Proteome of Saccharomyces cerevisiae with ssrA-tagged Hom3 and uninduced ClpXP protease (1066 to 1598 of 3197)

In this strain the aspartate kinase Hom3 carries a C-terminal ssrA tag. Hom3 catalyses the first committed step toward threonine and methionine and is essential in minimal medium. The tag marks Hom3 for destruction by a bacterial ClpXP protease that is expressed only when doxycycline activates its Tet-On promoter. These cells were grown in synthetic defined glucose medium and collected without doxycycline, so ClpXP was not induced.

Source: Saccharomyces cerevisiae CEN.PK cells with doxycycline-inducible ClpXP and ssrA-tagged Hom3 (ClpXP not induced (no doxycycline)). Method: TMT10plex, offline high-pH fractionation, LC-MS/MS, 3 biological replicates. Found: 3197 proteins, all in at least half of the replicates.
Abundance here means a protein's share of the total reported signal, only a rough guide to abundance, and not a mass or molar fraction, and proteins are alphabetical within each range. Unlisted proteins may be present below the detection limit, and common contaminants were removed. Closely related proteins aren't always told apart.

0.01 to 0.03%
- Adenine deaminase (AAH1)
- mRNA cap guanine-N(7) methyltransferase (ABD1)
- Aminodeoxychorismate lyase (ABZ2)
- Acetyl-CoA hydrolase (ACH1)
- Homocitrate dehydratase, mitochondrial (ACO2)
- Bifunctional purine biosynthesis protein ADE16 (ADE16)
- Adenylate kinase (ADK1)
- ATPase expression protein 2, mitochondrial (AEP2)
- Mitochondrial inner membrane m-AAA protease component YTA10 (AFG3)
- Altered inheritance of mitochondria protein 18, mitochondrial (AIM18)
- Altered inheritance of mitochondria protein 41, mitochondrial (AIM41)
- Actin-interacting protein 1 (AIP1)
- Protein AIR2 (AIR2)
- Palmitoyltransferase AKR1 (AKR1)
- Lysophospholipid acyltransferase (ALE1)
- GDP-Man:Man(3)GlcNAc(2)-PP-Dol alpha-1,2-mannosyltransferase (ALG11)
- Dolichyl pyrophosphate Glc1Man9GlcNAc2 alpha-1,3-glucosyltransferase (ALG8)
- Arrestin-related trafficking adapter 3 (ALY2)
- Peroxisomal adenine nucleotide transporter 1 (ANT1)
- AP-1 complex subunit mu-1-I (APM1)
- Sterol O-acyltransferase 1 (ARE1)
- Ornithine carbamoyltransferase (ARG3)
- Probable NADPH:adrenodoxin oxidoreductase, mitochondrial (ARH1)
- Actin-related protein 4 (ARP4)
- Anaphase spindle elongation protein (ASE1)
- Activator of stress genes 1 (ASG1)
- Asparagine synthetase [glutamine-hydrolyzing] 2 (ASN2)
- Protein AST1 (AST1)
- ATP synthase subunit beta, mitochondrial (ATP2)
- Myosin tail region-interacting protein MTI1 (BBC1)
- SRR1-like protein BER1 (BER1)
- Trafficking protein particle complex subunit BET3 (BET3)
- Cytochrome b mRNA maturase bI3 (BI3)
- Biotin synthase, mitochondrial (BIO2)
- Protein BMH2 (BMH2)
- 25S rRNA (uridine(2634)-N(3))-methyltransferase (BMT5)
- Probable kynurenine--oxoglutarate transaminase BNA3 (BNA3)
- Protein BNI1 (BNI1)
- BEM1-interacting protein 1 (BOI1)
- BEM1-interacting protein 2 (BOI2)
- Bile pigment transporter 1 (BPT1)
- Ribosome biogenesis protein BRX1 (BRX1)
- Spindle assembly checkpoint protein BUB3 (BUB3)
- Bud site selection protein 27 (BUD27)
- Bud site selection protein 3 (BUD3)
- Protein BUR2 (BUR2)
- Arginine permease CAN1 (CAN1)
- Nuclear cap-binding protein subunit 2 (CBC2)
- Cytochrome B pre-mRNA-processing protein 2 (CBP2)
- Protein CBP3, mitochondrial (CBP3)
- Copper-transporting ATPase (CCC2)
- T-complex protein 1 subunit eta (CCT7)
- Cyclin-dependent kinase 1 (CDC28)
- Cell division control protein 3 (CDC3)
- Hsp90 co-chaperone Cdc37 (CDC37)
- Phospholipid-transporting ATPase accessory subunit CDC50 (CDC50)
- Protein phosphatase PP2A regulatory subunit B (CDC55)
- Cell division control protein 73 (CDC73)
- Thymidylate kinase (CDC8)
- Cleavage factor two protein 2 (CFT2)
- Pre-mRNA-splicing factor CLF1 (CLF1)
- Serine/threonine-protein phosphatase 2B catalytic subunit A2 (CMP2)
- Cytochrome c oxidase assembly factor 6 (COA6)
- Conserved oligomeric Golgi complex subunit 6 (COG6)
- 4-hydroxybenzoate polyprenyltransferase, mitochondrial (COQ2)
- Atypical kinase COQ8, mitochondrial (COQ8)
- Cytochrome c oxidase subunit 2 (COX2)
- Cytochrome c oxidase subunit 7, mitochondrial (COX7)
- Cytochrome c oxidase subunit 9, mitochondrial (COX9)
- Carbamoyl phosphate synthase arginine-specific small chain (CPA1)
- Peptidyl-prolyl cis-trans isomerase (CPR1)
- Congo red hypersensitive protein 1 (CRH1)
- CTD kinase subunit beta (CTK2)
- Dipeptidyl aminopeptidase B (DAP2)
- ATP-dependent RNA helicase DBP5 (DBP5)
- ATP-dependent RNA helicase DBP6 (DBP6)
- Deoxycytidylate deaminase (DCD1)
- DOCK-like protein 1 (DCK1)
- m7GpppN-mRNA hydrolase (DCP2)
- m7GpppX diphosphatase (DCS1)
- Broad-range acid phosphatase DET1 (DET1)
- Dihydrofolate reductase (DFR1)
- Vacuolar protein-sorting-associated protein 46 (DID2)
- DOA4-independent degradation protein 4 (DID4)
- D-lactate dehydrogenase [cytochrome] 1, mitochondrial (DLD1)
- Phospholipid-transporting ATPase DNF2 (DNF2)
- 2-(3-amino-3-carboxypropyl)histidine synthase subunit 1 (DPH1)
- Sphingosine-1-phosphate lyase (DPL1)
- Fe-S cluster assembly protein DRE2 (DRE2)
- Phospholipid-transporting ATPase DRS2 (DRS2)
- Protein transport protein DSL1 (DSL1)
- Cys-Gly metallodipeptidase DUG1 (DUG1)
- DNA damage response protein kinase DUN1 (DUN1)
- Protein EAP1 (EAP1)
- Nonsense-mediated mRNA decay factor EBS1 (EBS1)
- Putative ATP-dependent RNA helicase ECM32 (ECM32)
- Glutathione S-transferase omega-like 2 (ECM4)
- Enhancer of mRNA-decapping protein 3 (EDC3)
- Ergosteryl-beta-glucosidase (EGH1)
- Eisosome protein 1 (EIS1)
- Fatty acid elongase 1 (ELO1)
- Elongator complex protein 3 (ELP3)
- Elongator complex protein 4 (ELP4)
- Efficient mitochondria targeting-associated protein 19 (EMA19)
- ER membrane protein complex subunit 1 (EMC1)
- Putative glucokinase-2 (EMI2)
- Transmembrane 9 superfamily member 1 (EMP70)
- Epsin-1 (ENT1)
- ER-retained PMA1-suppressing protein 1 (EPS1)
- Mevalonate kinase (ERG12)
- Ergosterol biosynthetic protein 28 (ERG28)
- C-22 sterol desaturase ERG5 (ERG5)
- ER-localized J domain-containing protein 5 (ERJ5)
- Pre-rRNA-processing protein ESF1 (ESF1)
- Very long-chain fatty acid transport protein (FAT1)
- Purine-cytosine permease FCY2 (FCY2)
- Iron transport multicopper oxidase FET5 (FET5)
- Mitochondrial fission 1 protein (FIS1)
- ATP synthase assembly factor FMC1, mitochondrial (FMC1)
- Protein FMP52, mitochondrial (FMP52)
- Folic acid synthesis protein FOL1 (FOL1)
- GTP cyclohydrolase 1 (FOL2)
- FK506-binding protein 4 (FPR4)
- Putative Xaa-Pro aminopeptidase FRA1 (FRA1)
- Phenylalanine--tRNA ligase beta subunit (FRS1)
- Fumarate hydratase, mitochondrial (FUM1)
- GPI transamidase component GAA1 (GAA1)
- General amino-acid permease GAP1 (GAP1)
- tRNA (adenine(58)-N(1))-methyltransferase catalytic subunit TRM61 (GCD14)
- Protein GCN20 (GCN20)
- Translation initiation factor eIF2B subunit alpha (GCN3)
- ADP-ribosylation factor GTPase-activating protein GCS1 (GCS1)
- Glycerophosphocholine phosphodiesterase GDE1 (GDE1)
- Anion/proton exchange transporter GEF1 (GEF1)
- ADP-ribosylation factor-binding protein GGA1 (GGA1)
- GLC7-interacting protein 4 (GIP4)
- Protein GIR2 (GIR2)
- Serine/threonine-protein phosphatase PP1-2 (GLC7)
- mRNA export factor GLE2 (GLE2)
- Hydroxyacylglutathione hydrolase, cytoplasmic isozyme (GLO2)
- Low specificity L-threonine aldolase (GLY1)
- 6-phosphogluconate dehydrogenase, decarboxylating 2 (GND2)
- Glucose N-acetyltransferase 1 (GNT1)
- Glycerophosphocholine acyltransferase 1 (GPC1)
- Glycerol-3-phosphate dehydrogenase [NAD(+)] 1 (GPD1)
- Phosphatidylinositol N-acetylglucosaminyltransferase subunit GPI15 (GPI15)
- Glycerol-1-phosphate phosphohydrolase 2 (GPP2)
- SCF E3 ubiquitin ligase complex F-box protein GRR1 (GRR1)
- GTP-binding protein GTR1 (GTR1)
- Membrane-bound O-acyltransferase GUP1 (GUP1)
- Serine/threonine-protein kinase HAL5 (HAL5)
- Halotolerance protein 9 (HAL9)
- Elongation factor 1 alpha-like protein (HBS1)
- DNA polymerase alpha-associated DNA helicase A (HCS1)
- Inner nuclear membrane protein HEH2 (HEH2)
- Protoporphyrinogen oxidase (HEM14)
- Delta-aminolevulinic acid dehydratase (HEM2)
- Histidine permease (HIP1)
- High mobility group protein 1 (HMO1)
- Heme-binding protein HMX1 (HMX1)
- Histone deacetylase HOS3 (HOS3)
- Protein HOS4 (HOS4)
- DNA mismatch repair protein HSM3 (HSM3)
- Heat shock protein 26 (HSP26)
- Histone H2A.Z (HTZ1)
- High-affinity glucose transporter HXT2 (HXT2)
- High-affinity hexose transporter HXT6 (HXT6)
- Isopentenyl-diphosphate delta-isomerase (IDI1)
- Ino eighty subunit 1 (IES1)
- Inosine-5'-monophosphate dehydrogenase 4 (IMD4)
- Vacuolar membrane-associated protein IML1 (IML1)
- U3 small nucleolar ribonucleoprotein protein IMP4 (IMP4)
- Inositol monophosphatase 1 (INM1)
- Chromatin-remodeling ATPase INO80 (INO80)
- ISWI one complex protein 2 (IOC2)
- Pre-rRNA-processing protein IPI1 (IPI1)
- Pre-rRNA-processing protein IPI3 (IPI3)
- Inhibitory regulator protein IRA1 (IRA1)
- Increased recombination centers protein 21 (IRC21)
- Increased recombination centers protein 22 (IRC22)
- Isoleucine--tRNA ligase, mitochondrial (ISM1)
- Increased sodium tolerance protein 2 (IST2)
- Protein IVY1 (IVY1)
- Intrastrand cross-link recognition protein (IXR1)
- WD repeat-containing protein JIP5 (JIP5)
- Protein JLP2 (JLP2)
- Importin beta-like protein KAP120 (KAP120)
- Inositol hexakisphosphate kinase 1 (KCS1)
- Kelch repeat-containing protein 3 (KEL3)
- Oxysterol-binding protein homolog 4 (KES1)
- RNA cytidine acetyltransferase (KRE33)
- Protein KRI1 (KRI1)
- Ceramide synthase LAC1 (LAC1)
- Leucine aminopeptidase 2 (LAP2)
- Cysteine proteinase 1, mitochondrial (LAP3)
- Lipid droplet hydrolase 1 (LDH1)
- Phospholipid-transporting ATPase accessory subunit LEM3 (LEM3)
- 2-isopropylmalate synthase (LEU4)
- 2-isopropylmalate synthase 2, mitochondrial (LEU9)
- Deoxyhypusine hydroxylase (LIA1)
- Endoplasmic reticulum junction formation protein lunapark (LNP1)
- 60S ribosomal subunit assembly/export protein LOC1 (LOC1)
- LAS seventeen-binding protein 3 (LSB3)
- LSM complex subunit LSM7 (LSM7)
- DNA-3-methyladenine glycosylase (MAG1)
- Protein MAK11 (MAK11)
- GPI ethanolamine phosphate transferase 1 (MCD4)
- Minichromosome maintenance protein 10 (MCM10)
- DNA replication licensing factor MCM6 (MCM6)
- DNA replication licensing factor MCM7 (MCM7)
- ABC1 family protein MCP2 (MCP2)
- NADH-cytochrome b5 reductase 2 (MCR1)
- Putative mitochondrial cysteine synthase (MCY1)
- Malate dehydrogenase, mitochondrial (MDH1)
- ATP-dependent permease MDL1, mitochondrial (MDL1)
- Mitochondrial distribution and morphology protein 36 (MDM36)
- Serine/threonine-protein kinase MEC1 (MEC1)
- Methylenetetrahydrofolate reductase 1 (MET12)
- Methylenetetrahydrofolate reductase 2 (MET13)
- Folylpolyglutamate synthase (MET7)
- Siroheme biosynthesis protein MET8 (MET8)
- GrpE protein homolog, mitochondrial (MGE1)
- MICOS complex subunit MIC10 (MIC10)
- MICOS subunit MIC26 (MIC26)
- MICOS complex subunit MIC60 (MIC60)
- Probable lipase MIL1 (MIL1)
- Protein MLP1 (MLP1)
- E3 ubiquitin-protein ligase linker protein MMS1 (MMS1)
- Alpha-1,2-mannosyltransferase MNN5 (MNN5)
- Manganese resistance protein MNR2 (MNR2)
- TATA-binding protein-associated factor MOT1 (MOT1)
- General negative regulator of transcription subunit 4 (MOT2)
- ATP-dependent DNA helicase MPH1 (MPH1)
- Spindle pole body assembly component MPS3 (MPS3)
- RNA-binding protein MRN1 (MRN1)
- Small ribosomal subunit protein bS6m (MRP17)
- Small ribosomal subunit protein bS21m (MRP21)
- Small ribosomal subunit protein uS2m (MRP4)
- Large ribosomal subunit protein uL1m (MRPL1)
- Large ribosomal subunit protein uL10m (MRPL11)
- Large ribosomal subunit protein uL11m (MRPL19)
- Large ribosomal subunit protein mL40 (MRPL28)
- Large ribosomal subunit protein mL60 (MRPL31)
- Large ribosomal subunit protein uL24m (MRPL40)
- Large ribosomal subunit protein bL17m (MRPL8)
- Small ribosomal subunit protein uS17m (MRPS17)
- Small ribosomal subunit protein uS11m (MRPS18)
- MIOREX complex component 1 (MRX1)
- Putative aldehyde dehydrogenase-like protein YHR039C (MSC7)
- DNA mismatch repair protein MSH1, mitochondrial (MSH1)
- DNA mismatch repair protein MSH6 (MSH6)
- Branchpoint-bridging protein (MSL5)
- Tyrosine--tRNA ligase, mitochondrial (MSY1)
- Maintenance of telomere capping protein 1 (MTC1)
- Diphosphomevalonate decarboxylase (MVD1)
- Sorting nexin MVP1 (MVP1)
- Peptide methionine sulfoxide reductase (MXR1)
- Myosin-1 (MYO1)
- Myosin-5 (MYO5)
- Nuclear polyadenylated RNA-binding protein 3 (NAB3)
- RNA-binding protein NAB6 (NAB6)
- ATP-dependent helicase NAM7 (NAM7)
- Protein NBA1 (NBA1)
- NADPH--cytochrome P450 reductase (NCP1)
- Rotenone-insensitive NADH-ubiquinone oxidoreductase, mitochondrial (NDI1)
- Phospholipid-transporting ATPase NEO1 (NEO1)
- RNA exonuclease NGL1 (NGL1)
- Non-histone protein 10 (NHP10)
- NGG1-interacting factor 3 (NIF3)
- Glycylpeptide N-tetradecanoyltransferase (NMT1)
- 20S-pre-rRNA D-site endonuclease NOB1 (NOB1)
- Nucleolar protein 16 (NOP16)
- General negative regulator of transcription subunit 5 (NOT5)
- Serine/arginine (SR)-type shuttling mRNA binding protein NPL3 (NPL3)
- Nitrogen permease reactivator protein (NPR1)
- Transaldolase NQM1 (NQM1)
- Ribosome biogenesis protein NSA2 (NSA2)
- Protein NSG1 (NSG1)
- Cytosolic neutral trehalase (NTH1)
- Nucleoporin NUP120 (NUP120)
- Nucleoporin NUP159 (NUP159)
- Nucleoporin NUP57 (NUP57)
- Nucleoporin NUP82 (NUP82)
- Nucleus-vacuole junction protein 2 (NVJ2)
- Mitochondrial intermediate peptidase (OCT1)
- Mitochondrial metalloendopeptidase OMA1 (OMA1)
- Methyltransferase OMS1, mitochondrial (OMS1)
- Origin recognition complex subunit 6 (ORC6)
- Oxysterol-binding protein homolog 2 (OSH2)
- Oxysterol-binding protein homolog 7 (OSH7)
- Dolichyl-diphosphooligosaccharide--protein glycosyltransferase subunit 1 (OST1)
- Dolichyl-diphosphooligosaccharide--protein glycosyltransferase subunit OST2 (OST2)
- Mitochondrial import inner membrane translocase subunit TIM14 (PAM18)
- PAN2-PAN3 deadenylation complex catalytic subunit PAN2 (PAN2)
- Poly(A) polymerase (PAP1)
- Poly(A) RNA polymerase protein 2 (PAP2)
- Oxalate--CoA ligase (PCS60)
- Transcription factor PDR1 (PDR1)
- Pyruvate dehydrogenase complex protein X component, mitochondrial (PDX1)
- Vacuolar membrane protein PEP3 (PEP3)
- Protein PER1 (PER1)
- Pore and endoplasmic reticulum protein of 33 kDa (PER33)
- Mitochondrial COX1 translation regulator PET309 (PET309)
- Peroxisomal membrane protein PEX30 (PEX30)
- Vacuolar membrane protease (PFF1)
- Processing of GAS1 and ALP protein 2 (PGA2)
- Phosphatidylglycerol phospholipase C (PGC1)
- SRP-independent targeting protein 3 (PHO88)
- Low-affinity phosphate transporter PHO91 (PHO91)
- Mitochondrial phosphate carrier protein 2 (PIC2)
- Peroxisome proliferation transcriptional regulator (PIP2)
- Lysophospholipase 1 (PLB1)
- Mannose-6-phosphate isomerase (PMI40)
- Peptide-N(4)-(N-acetyl-beta-glucosaminyl)asparagine amidase (PNG1)
- DNA polymerase alpha catalytic subunit A (POL1)
- DNA polymerase delta catalytic subunit (POL3)
- Nucleoporin POM152 (POM152)
- Pore membrane protein of 33 kDa (POM33)
- Ribonuclease P/MRP protein subunit POP5 (POP5)
- Serine/threonine-protein phosphatase PP-Z1 (PPZ1)
- Carboxypeptidase Y (PRC1)
- Saccharolysin (PRD1)
- DNA primase large subunit (PRI2)
- Glutamate 5-kinase (PRO1)
- Pyrroline-5-carboxylate reductase (PRO3)
- Pre-mRNA-processing factor 19 (PRP19)
- Pre-mRNA-splicing ATP-dependent RNA helicase PRP28 (PRP28)
- Pre-mRNA-processing factor 39 (PRP39)
- U1 small nuclear ribonucleoprotein component PRP42 (PRP42)
- Pre-mRNA-splicing factor 6 (PRP6)
- Pre-mRNA-splicing factor PRP9 (PRP9)
- PMA1 stabilization in the Golgi protein 1 (PSG1)
- Cell wall mannoprotein PST1 (PST1)
- Membrane protein PTM1 (PTM1)
- tRNA pseudouridine synthase 4 (PUS4)
- Delta-1-pyrroline-5-carboxylate dehydrogenase, mitochondrial (PUT2)
- Protein PXR1 (PXR1)
- Pyruvate carboxylase 1 (PYC1)
- Glutamine-dependent NAD(+) synthetase (QNS1)
- UDP-N-acetylglucosamine pyrophosphorylase (QRI1)
- Flap endonuclease 1 (RAD27)
- General transcription and DNA repair factor IIH helicase subunit XPD/RAD3 (RAD3)
- DNA-binding protein RAP1 (RAP1)
- 5'-3' exoribonuclease 2 (RAT1)
- Rhomboid-type serine protease 2 (RBD2)
- 25S rRNA (cytosine(2278)-C(5))-methyltransferase (RCM1)
- Cytoplasmic 60S subunit biogenesis factor REH1 (REH1)
- Cytoplasmic 60S subunit biogenesis factor REI1 (REI1)
- Replication factor C subunit 5 (RFC5)
- Regulator of the glycerol channel 1 (RGC1)
- RHO GTPase-activating protein RGD1 (RGD1)
- Ribosome assembly protein 1 (RIA1)
- Ribosome biogenesis ATPase RIX7 (RIX7)
- Ribosomal lysine N-methyltransferase 4 (RKM4)
- E3 ubiquitin-protein ligase listerin (RKR1)
- Ribosome biogenesis protein RLP24 (RLP24)
- RNA-binding protein RMD9, mitochondrial (RMD9)
- mRNA 3'-end-processing protein RNA14 (RNA14)
- Mediator of RNA polymerase II transcription subunit 19 (ROX3)
- Large ribosomal subunit protein eL24A (RPL24A)
- Large ribosomal subunit protein uL4B (RPL4B)
- 26S proteasome regulatory subunit RPN1 (RPN1)
- 26S proteasome regulatory subunit RPN14 (RPN14)
- Small ribosomal subunit protein uS2A (RPS0A)
- 26S proteasome regulatory subunit 6B homolog (RPT3)
- Ribosomal RNA-processing protein 14 (RRP14)
- rRNA biogenesis protein RRP36 (RRP36)
- Regulator of rDNA transcription protein 14 (RRT14)
- Diphthine methyltransferase (RRT2)
- Chromatin structure-remodeling complex protein RSC3 (RSC3)
- Chromatin structure-remodeling complex protein RSC30 (RSC30)
- Chromatin structure-remodeling complex subunit RSC9 (RSC9)
- Small ribosomal subunit protein mS46 (RSM28)
- Retrograde regulation protein 2 (RTG2)
- Serine/threonine-protein phosphatase 2A 56 kDa regulatory subunit delta isoform (RTS1)
- Regulator of Ty1 transposition protein 107 (RTT107)
- UBA domain-containing protein RUP1 (RUP1)
- GTPase-activating protein SAC7 (SAC7)
- S-adenosylmethionine synthase 2 (SAM2)
- SIT4-associating protein SAP190 (SAP190)
- Sister chromatid cohesion protein 2 (SCC2)
- MAU2 chromatid cohesion factor homolog (SCC4)
- Serine/threonine-protein kinase SCH9 (SCH9)
- DnaJ-related protein SCJ1 (SCJ1)
- Protein SDA1 (SDA1)
- Succinate dehydrogenase [ubiquinone] iron-sulfur subunit, mitochondrial (SDH2)
- Suppressor of disruption of TFIIS (SDT1)
- SEH-associated protein 4 (SEA4)
- Alpha-soluble NSF attachment protein (SEC17)
- Protein transport protein SEC23 (SEC23)
- Protein transport protein SEC39 (SEC39)
- Exocyst complex component SEC6 (SEC6)
- tRNA-splicing endonuclease subunit SEN2 (SEN2)
- Phosphoserine aminotransferase (SER1)
- Histone-lysine N-methyltransferase, H3 lysine-4 specific (SET1)
- Histone-lysine N-methyltransferase, H3 lysine-36 specific (SET2)
- SED5-binding protein 2 (SFB2)
- SED5-binding protein 3 (SFB3)
- Protein arginine N-methyltransferase SFM1 (SFM1)
- Protein transport protein SFT2 (SFT2)
- Protein SGT1 (SGT1)
- Protein SHQ1 (SHQ1)
- Seventh homolog of septin 1 (SHS1)
- SIR4-interacting protein SIF2 (SIF2)
- Mediator of RNA polymerase II transcription subunit 16 (SIN4)
- Phosphatidylinositol 4,5-bisphosphate-binding protein SLM1 (SLM1)
- Structural maintenance of chromosomes protein 4 (SMC4)
- Small nuclear ribonucleoprotein Sm D2 (SMD2)
- tRNA-dihydrouridine(20) synthase [NAD(P)+] (SMM1)
- Protein SPA2 (SPA2)
- ATP-dependent rRNA helicase SPB4 (SPB4)
- Spindle pole body component 110 (SPC110)
- Sporulation-specific protein SPO7 (SPO7)
- SAGA complex subunit SPT7 (SPT7)
- Mediator of RNA polymerase II transcription subunit 17 (SRB4)
- RNA-binding protein SRO9 (SRO9)
- Importin subunit alpha (SRP1)
- Signal recognition particle receptor subunit alpha homolog (SRP101)
- Signal recognition particle receptor subunit beta (SRP102)
- Signal recognition particle subunit SRP14 (SRP14)
- Heat shock protein SSA2 (SSA2)
- Heat shock protein SSA4 (SSA4)
- Iron-sulfur cluster biogenesis chaperone, mitochondrial (SSQ1)
- A-factor-processing enzyme (STE23)
- Guanine nucleotide-binding protein subunit beta (STE4)
- F(1)-ATPase inhibitor STF1, mitochondrial (STF1)
- Protein STU1 (STU1)
- Transcription initiation factor IIB (SUA7)
- Eukaryotic translation initiation factor eIF-1 (SUI1)
- Sulfate permease 2 (SUL2)
- Protein SUR7 (SUR7)
- Ceramide-binding protein SVF1 (SVF1)
- Importin beta SMX1 (SXM1)
- SAGA complex/transcription factor TFIID complex subunit TAF12 (TAF12)
- Transcription initiation factor TFIID subunit 7 (TAF7)
- Type 2A phosphatase-associated protein 42 (TAP42)
- Glyceraldehyde-3-phosphate dehydrogenase 1 (TDH1)
- Glyceraldehyde-3-phosphate dehydrogenase 2 (TDH2)
- Transcription initiation factor IIE subunit beta (TFA2)
- Transcription factor tau 95 kDa subunit (TFC1)
- Transcription factor tau 138 kDa subunit (TFC3)
- Transcription initiation factor IIF subunit alpha (TFG1)
- Mitochondrial import inner membrane translocase subunit TIM17 (TIM17)
- Mitochondrial import inner membrane translocase subunit TIM9 (TIM9)
- t-SNARE affecting a late Golgi compartment protein 2 (TLG2)
- Translation machinery-associated protein 16 (TMA16)
- Translation machinery-associated protein 46 (TMA46)
- Translation machinery-associated protein 7 (TMA7)
- AN1-type zinc finger protein TMC1 (TMC1)
- High-affinity nicotinic acid transporter (TNA1)
- Transcription initiation factor IIA subunit 2 (TOA2)
- Topoisomerase 1-associated factor 1 (TOF1)
- Protein TOM71 (TOM71)
- DNA topoisomerase 1 (TOP1)
- Serine/threonine-protein kinase TOR1 (TOR1)
- Probable circularly permuted 1,3-beta-glucanase TOS1 (TOS1)
- Polyamine transporter 1 (TPO1)
- tRNA (uracil(54)-C(5))-methyltransferase (TRM2)
- Trafficking protein particle complex II-specific subunit 120 (TRS120)
- Trafficking protein particle complex II-specific subunit 130 (TRS130)
- Trafficking protein particle complex subunit 33 (TRS33)
- Peroxiredoxin TSA1 (TSA1)
- Trehalose synthase complex regulatory subunit TSL1 (TSL1)
- Golgi apparatus membrane protein TVP23 (TVP23)
- Golgi apparatus membrane protein TVP38 (TVP38)
- tRNA wybutosine-synthesizing protein 3 (TYW3)
- Ubiquitin-activating enzyme E1-like (UBA2)
- Adenylyltransferase and sulfurtransferase UBA4 (UBA4)
- SUMO-conjugating enzyme UBC9 (UBC9)
- Ubiquitin carboxyl-terminal hydrolase 3 (UBP3)
- Ubiquitin carboxyl-terminal hydrolase 6 (UBP6)
- UBX domain-containing protein 2 (UBX2)
- UBX domain-containing protein 4 (UBX4)
- E4 ubiquitin-protein ligase UFD2 (UFD2)
- Succinate-semialdehyde dehydrogenase [NADP(+)] (UGA2)
- Ubiquitin-like-specific protease 1 (ULP1)
- U3 small nucleolar RNA-associated protein 14 (UTP14)
- rRNA-processing protein UTP23 (UTP23)
- Ribosome biogenesis protein UTP30 (UTP30)
- U3 small nucleolar RNA-associated protein 7 (UTP7)
- Vacuole morphology and inheritance protein 14 (VAC14)
- Vacuolar protein 8 (VAC8)
- Vacuolar morphogenesis protein 6 (VAM6)
- Vacuolar calcium ion transporter (VCX1)
- Vitamin H transporter (VHT1)
- Vacuolar ATPase assembly protein VMA22 (VMA22)
- V-type proton ATPase subunit d (VMA6)
- V-type proton ATPase subunit D (VMA8)
- Serine/threonine-protein kinase VPS15 (VPS15)
- Vacuolar protein sorting-associated protein 35 (VPS35)
- Vacuolar protein sorting-associated protein 74 (VPS74)
- Vacuolar protein sorting-associated protein 75 (VPS75)
- t-SNARE VTI1 (VTI1)
- Xylulose kinase (XKS1)
- Uncharacterized protein YBR053C (YBR053C)
- Uncharacterized glycosyl hydrolase YBR056W (YBR056W)
- Casein kinase I homolog 2 (YCK2)
- Uncharacterized protein YCR016W (YCR016W)
- Condensin complex subunit 1 (YCS4)
- Uncharacterized protein YDL157C, mitochondrial (YDL157C)
- Uncharacterized protein YDR514C (YDR514C)
- Sterol esterase 1 (YEH1)
- 4-hydroxy-4-methyl-2-oxoglutarate aldolase (YER010C)
- Putative magnesium-dependent phosphatase YER134C (YER134C)
- Uncharacterized peptidase YFR006W (YFR006W)
- 5'-deoxynucleotidase YGK1 (YGK1)
- Uncharacterized membrane protein YGL140C (YGL140C)
- Putative 2-hydroxyacid dehydrogenase YGL185C (YGL185C)
- Protein YGP1 (YGP1)
- Uncharacterized protein YHR127W (YHR127W)
- Uncharacterized protein YJL049W (YJL049W)
- S-formylglutathione hydrolase (YJL068C)
- Uncharacterized protein YJR142W (YJR142W)
- Monoglyceride lipase (YJU3)
- Synaptobrevin homolog YKT6 (YKT6)
- KH domain-containing protein YLL032C (YLL032C)
- Uncharacterized protein YLR287C (YLR287C)
- Uncharacterized membrane protein YLR326W (YLR326W)
- Uncharacterized vacuolar membrane protein YML018C (YML018C)
- Putative cystathionine gamma-synthase YML082W (YML082W)
- Large ribosomal subunit protein uL4m (YML6)
- Uncharacterized protein YMR178W (YMR178W)
- Uncharacterized protein YNL050C (YNL050C)
- Broad-specificity phosphatase YOR283W (YOR283W)
- Putative serine/threonine-protein kinase YPL150W (YPL150W)
- Putative pyridoxal reductase (YPR127W)
- Aspartic proteinase 3 (YPS1)
- GTP-binding protein YPT31/YPT8 (YPT31)
- GTP-binding protein YPT6 (YPT6)
- Ypt/Rab-type GTPase YPT7 (YPT7)
- Ran-specific GTPase-activating protein 2 (YRB2)
- Probable 26S proteasome subunit YTA6 (YTA6)
- ATPase histone chaperone YTA7 (YTA7)